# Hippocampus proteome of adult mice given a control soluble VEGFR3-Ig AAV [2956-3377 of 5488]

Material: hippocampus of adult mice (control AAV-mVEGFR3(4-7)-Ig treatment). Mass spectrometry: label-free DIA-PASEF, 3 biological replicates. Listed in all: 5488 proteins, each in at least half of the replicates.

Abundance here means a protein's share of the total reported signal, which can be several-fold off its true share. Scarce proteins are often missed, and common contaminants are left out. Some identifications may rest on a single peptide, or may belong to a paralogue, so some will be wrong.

2956. Snrpb/Snrpn | 46 ppm
2957. Ttc38 | 46 ppm
2958. Ero1a | 46 ppm
2959. Slc4a5/Slc4a4 | 46 ppm
2960. Vamp7 | 46 ppm
2961. Bcam | 46 ppm
2962. Pqbp1 | 46 ppm
2963. Armcx3 | 46 ppm
2964. Vps28 | 46 ppm
2965. Hcn1 | 46 ppm
2966. Letmd1 | 46 ppm
2967. Clptm1 | 46 ppm
2968. Washc1 | 46 ppm
2969. Edc4 | 46 ppm
2970. Samhd1 | 46 ppm
2971. Acot2 | 46 ppm
2972. Vipas39 | 46 ppm
2973. Dab1 | 45 ppm
2974. Camk2n1 | 45 ppm
2975. Eif3l | 45 ppm
2976. Ehd4 | 45 ppm
2977. Tbce | 45 ppm
2978. Usp10 | 45 ppm
2979. Eif3m | 45 ppm
2980. Nsun2 | 45 ppm
2981. Rin1 | 45 ppm
2982. Ildr2 | 45 ppm
2983. Sphkap | 45 ppm
2984. Bcl11b | 45 ppm
2985. Clcn6 | 45 ppm
2986. Spag9 | 45 ppm
2987. Hopx | 45 ppm
2988. Mrpl50 | 45 ppm
2989. Mrpl27 | 45 ppm
2990. Mlip | 45 ppm
2991. Snx16 | 45 ppm
2992. Tbcc | 45 ppm
2993. Ank1 | 45 ppm
2994. Hemk2 | 45 ppm
2995. Nudcd1 | 45 ppm
2996. Elp2 | 45 ppm
2997. Snx18 | 45 ppm
2998. Bcas2 | 45 ppm
2999. Cd34 | 45 ppm
3000. Lzts1 | 45 ppm
3001. Serpine2 | 45 ppm
3002. Fmod | 45 ppm
3003. Polr1c | 45 ppm
3004. Lman1 | 45 ppm
3005. Nudt16l1 | 45 ppm
3006. Spock2 | 45 ppm
3007. Dpp9 | 45 ppm
3008. Ppm1g | 45 ppm
3009. Ppp1r12c | 45 ppm
3010. Scly | 45 ppm
3011. Celf1 | 45 ppm
3012. Ddhd1 | 45 ppm
3013. Rab9b | 45 ppm
3014. Emc2 | 45 ppm
3015. Lhpp | 45 ppm
3016. Eci2 | 44 ppm
3017. Dkk3 | 44 ppm
3018. Aacs | 44 ppm
3019. Mrpl40 | 44 ppm
3020. Sdc4 | 44 ppm
3021. Numa1 | 44 ppm
3022. Apex1 | 44 ppm
3023. Gldc | 44 ppm
3024. Lbh | 44 ppm
3025. Slc44a2 | 44 ppm
3026. H2ax/H2ac21 | 44 ppm
3027. Tmpo | 44 ppm
3028. Mrpl39 | 44 ppm
3029. Vps11 | 44 ppm
3030. Fez1 | 44 ppm
3031. Metap1 | 44 ppm
3032. Tm9sf4 | 44 ppm
3033. Gid8 | 44 ppm
3034. Arl6 | 44 ppm
3035. Nop58 | 44 ppm
3036. Csad | 44 ppm
3037. Emc4 | 44 ppm
3038. Itpr3 | 44 ppm
3039. Pdxdc1 | 44 ppm
3040. Bcl2l2 | 44 ppm
3041. Eml1 | 44 ppm
3042. Ecsit | 44 ppm
3043. Nlgn4l | 44 ppm
3044. Plcd1 | 44 ppm
3045. Iglon5 | 44 ppm
3046. Tmed8 | 44 ppm
3047. Igbp1 | 44 ppm
3048. Cpped1 | 44 ppm
3049. Mylk | 44 ppm
3050. Eps15 | 44 ppm
3051. Copg2 | 44 ppm
3052. Plekhg5 | 44 ppm
3053. Cbx5 | 44 ppm
3054. Lmcd1 | 44 ppm
3055. Coq5 | 43 ppm
3056. Osbpl9 | 43 ppm
3057. Uba6 | 43 ppm
3058. Ensa | 43 ppm
3059. Gns | 43 ppm
3060. Mrps26 | 43 ppm
3061. Mon2 | 43 ppm
3062. Lgi2 | 43 ppm
3063. Mrpl13 | 43 ppm
3064. Mindy1 | 43 ppm
3065. Cacnb2 | 43 ppm
3066. Elp5 | 43 ppm
3067. Camta2 | 43 ppm
3068. Pgm3 | 43 ppm
3069. Adnp | 43 ppm
3070. Hectd3 | 43 ppm
3071. Ubxn7 | 43 ppm
3072. Fth1 | 43 ppm
3073. Akap7 | 43 ppm
3074. Fam185a | 43 ppm
3075. Skic8 | 43 ppm
3076. Celf6/Celf4 | 43 ppm
3077. Pabpn1 | 43 ppm
3078. Kit | 43 ppm
3079. Lmtk3 | 43 ppm
3080. Hspa12b | 43 ppm
3081. Ppp1r14a | 43 ppm
3082. Tmem19 | 43 ppm
3083. Acsf3 | 43 ppm
3084. Nrxn2 | 43 ppm
3085. Inpp5a | 43 ppm
3086. Bod1l/Bod1 | 43 ppm
3087. Gpt2 | 43 ppm
3088. Arhgap26 | 43 ppm
3089. C2cd4c | 43 ppm
3090. Hace1 | 43 ppm
3091. Desi1 | 43 ppm
3092. Mrps17 | 43 ppm
3093. Ube3b | 43 ppm
3094. Asap2 | 42 ppm
3095. Dnajb2 | 42 ppm
3096. Gtf2i | 42 ppm
3097. Eri3 | 42 ppm
3098. Nup133 | 42 ppm
3099. Slc7a11 | 42 ppm
3100. Cx3cl1 | 42 ppm
3101. Stk24 | 42 ppm
3102. Abcb8 | 42 ppm
3103. Ktn1 | 42 ppm
3104. Cacna2d2 | 42 ppm
3105. Gdpgp1 | 42 ppm
3106. Serpinh1 | 42 ppm
3107. Nup62 | 42 ppm
3108. Ccdc43 | 42 ppm
3109. Acsl1 | 42 ppm
3110. Mrpl11 | 42 ppm
3111. Ddx42 | 42 ppm
3112. Yars2 | 42 ppm
3113. Tubal3 | 42 ppm
3114. Ube2z | 42 ppm
3115. Slc22a23 | 42 ppm
3116. Rad23a | 42 ppm
3117. Znf326 | 42 ppm
3118. Mtmr7 | 42 ppm
3119. Mtmr9 | 42 ppm
3120. Rptor | 42 ppm
3121. Lsm14b | 42 ppm
3122. Emd | 42 ppm
3123. Chd5/Chd4 | 42 ppm
3124. Uqcc3 | 42 ppm
3125. Rps17 | 42 ppm
3126. Astn2 | 42 ppm
3127. Taok1 | 42 ppm
3128. Stx17 | 42 ppm
3129. Katnb1 | 42 ppm
3130. Srp68 | 42 ppm
3131. Kif7/Kif27/Kif21b/… | 42 ppm
3132. Dgki | 42 ppm
3133. Nherf2 | 42 ppm
3134. Slc2a13 | 42 ppm
3135. Ube3c | 42 ppm
3136. Scrn2 | 42 ppm
3137. Prpf4 | 42 ppm
3138. Scg5 | 42 ppm
3139. Slirp | 42 ppm
3140. Npc1 | 42 ppm
3141. Rbm17 | 42 ppm
3142. Otud6b | 41 ppm
3143. Nrgn | 41 ppm
3144. Cnot1 | 41 ppm
3145. Pam | 41 ppm
3146. Pdgfrb | 41 ppm
3147. Cutc | 41 ppm
3148. Pitrm1 | 41 ppm
3149. Abraxas2 | 41 ppm
3150. Rcc1 | 41 ppm
3151. Mix23 | 41 ppm
3152. Bcat2 | 41 ppm
3153. Ca14 | 41 ppm
3154. Nsg2 | 41 ppm
3155. Gpr162 | 41 ppm
3156. Mrpl46 | 41 ppm
3157. Mrtfb | 41 ppm
3158. Tmx1 | 41 ppm
3159. Wnk2 | 41 ppm
3160. Chmp5 | 41 ppm
3161. Tfcp2 | 41 ppm
3162. Apba2 | 41 ppm
3163. Tafa2 | 41 ppm
3164. Fxr2 | 41 ppm
3165. Iqcf5 | 41 ppm
3166. Ntng1 | 41 ppm
3167. Gcat | 41 ppm
3168. Ndufaf7 | 41 ppm
3169. Gabrb1 | 41 ppm
3170. Clec2l | 41 ppm
3171. Rab31 | 41 ppm
3172. Supt5h | 41 ppm
3173. Nt5c3b | 41 ppm
3174. Rnf25 | 41 ppm
3175. Gatad2b | 41 ppm
3176. Ptdss1 | 41 ppm
3177. Ripor1 | 41 ppm
3178. Cdh10 | 41 ppm
3179. Gipc3/Gipc1 | 41 ppm
3180. Prkaa2 | 41 ppm
3181. Eif1ax | 41 ppm
3182. Fmnl1 | 41 ppm
3183. Hikeshi | 41 ppm
3184. Znf428 | 41 ppm
3185. Slc12a9 | 40 ppm
3186. Zyx | 40 ppm
3187. Stk38l | 40 ppm
3188. Rap1a | 40 ppm
3189. Dcc | 40 ppm
3190. Hscb | 40 ppm
3191. Snapin | 40 ppm
3192. Dut | 40 ppm
3193. Camsap3 | 40 ppm
3194. Pkn1 | 40 ppm
3195. Smarcc2 | 40 ppm
3196. Nrip2 | 40 ppm
3197. Dag1 | 40 ppm
3198. Golga3 | 40 ppm
3199. Nrn1 | 40 ppm
3200. Bcap31 | 40 ppm
3201. Mri1 | 40 ppm
3202. Cystm1 | 40 ppm
3203. Fam50a | 40 ppm
3204. Cfap36 | 40 ppm
3205. Sfn | 40 ppm
3206. Diaph1 | 40 ppm
3207. Timm22 | 40 ppm
3208. Tmeff2 | 40 ppm
3209. Rrbp1 | 40 ppm
3210. Gmds | 40 ppm
3211. Erlin1 | 40 ppm
3212. Cul4a | 40 ppm
3213. Lgmn | 40 ppm
3214. Emc10 | 40 ppm
3215. Hmga1 | 40 ppm
3216. Rbm8a | 40 ppm
3217. Galk2 | 40 ppm
3218. Lrsam1 | 40 ppm
3219. Polr2h | 40 ppm
3220. Dgka | 40 ppm
3221. Slc17a6 | 40 ppm
3222. Igsf21 | 40 ppm
3223. Dnajc19 | 40 ppm
3224. Tacc1 | 39 ppm
3225. Mtif2 | 39 ppm
3226. Rnf141 | 39 ppm
3227. Chat | 39 ppm
3228. Bax | 39 ppm
3229. Wdr82 | 39 ppm
3230. Pym1 | 39 ppm
3231. Zranb2 | 39 ppm
3232. Gopc | 39 ppm
3233. Gskip | 39 ppm
3234. Crppa | 39 ppm
3235. Slmap | 39 ppm
3236. Hsdl2 | 39 ppm
3237. C2cd5 | 39 ppm
3238. Mrps2 | 39 ppm
3239. Mvb12b | 39 ppm
3240. Mrps6 | 39 ppm
3241. Nde1 | 39 ppm
3242. Eif3k | 39 ppm
3243. Dek | 39 ppm
3244. Raly | 39 ppm
3245. Timm23 | 39 ppm
3246. Pde10a | 39 ppm
3247. Pdpk1 | 39 ppm
3248. Prpf31 | 39 ppm
3249. Borcs7 | 39 ppm
3250. Acbd6 | 39 ppm
3251. Tfrc | 39 ppm
3252. Uqcc2 | 39 ppm
3253. Stxbp3 | 39 ppm
3254. Rp2 | 39 ppm
3255. Lama5 | 39 ppm
3256. Psen1 | 39 ppm
3257. Trappc10 | 39 ppm
3258. Blvrb | 39 ppm
3259. Sbds | 39 ppm
3260. Prmt8 | 39 ppm
3261. Cyth3 | 39 ppm
3262. Iba57 | 39 ppm
3263. Eif1b | 39 ppm
3264. Ecpas | 39 ppm
3265. Des | 39 ppm
3266. Tsc2 | 39 ppm
3267. Clvs2 | 39 ppm
3268. Cpt1a | 38 ppm
3269. Mrpl9 | 38 ppm
3270. Spag7 | 38 ppm
3271. Clvs1 | 38 ppm
3272. Scarb2 | 38 ppm
3273. Atg101 | 38 ppm
3274. Son | 38 ppm
3275. Tf | 38 ppm
3276. F3 | 38 ppm
3277. Pnpt1 | 38 ppm
3278. Bckdk | 38 ppm
3279. Abcf3 | 38 ppm
3280. Hdac2 | 38 ppm
3281. Snw1 | 38 ppm
3282. Prkcz | 38 ppm
3283. Vps33a | 38 ppm
3284. Creld1 | 38 ppm
3285. Bcar1 | 38 ppm
3286. Rpl37a | 38 ppm
3287. Mapk9 | 38 ppm
3288. Ica1 | 38 ppm
3289. Slc20a1 | 38 ppm
3290. Fyttd1 | 38 ppm
3291. Ppp6r2 | 38 ppm
3292. Cyp51a1 | 38 ppm
3293. Rlbp1 | 38 ppm
3294. Herc4 | 38 ppm
3295. Csdc2 | 38 ppm
3296. Ache | 38 ppm
3297. Lsm2 | 38 ppm
3298. Prmt7 | 38 ppm
3299. Commd10 | 38 ppm
3300. Rnps1 | 38 ppm
3301. Pick1 | 38 ppm
3302. Aars2 | 38 ppm
3303. Prkab2 | 38 ppm
3304. Adgrb3 | 38 ppm
3305. Ttc1 | 38 ppm
3306. Fdps | 38 ppm
3307. Rps6kc1 | 38 ppm
3308. Nudt10/Nudt11 | 38 ppm
3309. Gbe1 | 38 ppm
3310. Nup43 | 38 ppm
3311. Gstm4 | 38 ppm
3312. Ube2h | 38 ppm
3313. Dpp7 | 38 ppm
3314. Irf2bpl | 37 ppm
3315. Hdgfl2 | 37 ppm
3316. Cbx1 | 37 ppm
3317. Ttc9c | 37 ppm
3318. Tars2 | 37 ppm
3319. Rpl36a | 37 ppm
3320. Grn | 37 ppm
3321. Acacb/Acaca | 37 ppm
3322. Ppp4c | 37 ppm
3323. Cnnm2 | 37 ppm
3324. Ttc9 | 37 ppm
3325. Lrrfip1 | 37 ppm
3326. Nup214 | 37 ppm
3327. Xrn2 | 37 ppm
3328. Mrpl24 | 37 ppm
3329. Dad1 | 37 ppm
3330. Bad | 37 ppm
3331. Lrfn4 | 37 ppm
3332. Snf8 | 37 ppm
3333. Cdk18 | 37 ppm
3334. Rgs20 | 37 ppm
3335. Osbpl6 | 37 ppm
3336. Mrpl15 | 37 ppm
3337. Ppil3 | 37 ppm
3338. Prelid3a | 37 ppm
3339. Sardh | 37 ppm
3340. Stam2 | 37 ppm
3341. Prpf6 | 37 ppm
3342. Gmppa | 37 ppm
3343. Ipo9 | 37 ppm
3344. Abcb1b/Abcb1a | 37 ppm
3345. Ggps1 | 37 ppm
3346. Wdr45 | 37 ppm
3347. Zyg11b | 37 ppm
3348. Frrs1l | 37 ppm
3349. Itfg1 | 37 ppm
3350. Shtn1 | 37 ppm
3351. Ppp1r3g | 37 ppm
3352. Ncln | 37 ppm
3353. Arfgap3 | 37 ppm
3354. Rtn4rl2 | 37 ppm
3355. Adi1 | 37 ppm
3356. Lipa | 37 ppm
3357. Ctss | 37 ppm
3358. Dus3l | 37 ppm
3359. Prrc2b | 37 ppm
3360. Palld | 37 ppm
3361. Ube4b | 37 ppm
3362. Nrp1 | 37 ppm
3363. Sf3b4 | 37 ppm
3364. Pxmp4 | 37 ppm
3365. FAM120A | 37 ppm
3366. Cpq | 37 ppm
3367. Manf | 37 ppm
3368. Tax1bp1 | 37 ppm
3369. S100a16 | 37 ppm
3370. Plcg1 | 36 ppm
3371. Acbd3 | 36 ppm
3372. Cluh | 36 ppm
3373. Mcat | 36 ppm
3374. Wdr20 | 36 ppm
3375. Washc5 | 36 ppm
3376. P2ry12 | 36 ppm
3377. Nf1 | 36 ppm